**Dmel\CG15255 (Metalloendopeptidase), Drosophila melanogaster**

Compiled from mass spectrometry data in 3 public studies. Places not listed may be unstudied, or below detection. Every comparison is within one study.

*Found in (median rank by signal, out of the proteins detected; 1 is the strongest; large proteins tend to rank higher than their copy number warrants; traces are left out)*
midgut  rank 760 of 2400 (1 study)
larva  rank 2000 of 5000 (1 study)

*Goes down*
P. entomophila infection (6 h) vs uninfected — dissected guts of adult male Drosophila melanogaster — 3.9x (n=5)
P. entomophila infection (16 h) vs uninfected — dissected guts of adult male Drosophila melanogaster — 5.9x (n=5)
P. entomophila infection (16 h) vs uninfected — dissected guts of adult female Drosophila melanogaster — 6.5x (n=5)
0 h RPF vs -4 h RPF — midguts of w1118 Drosophila melanogaster animals — 2.2x (n=4)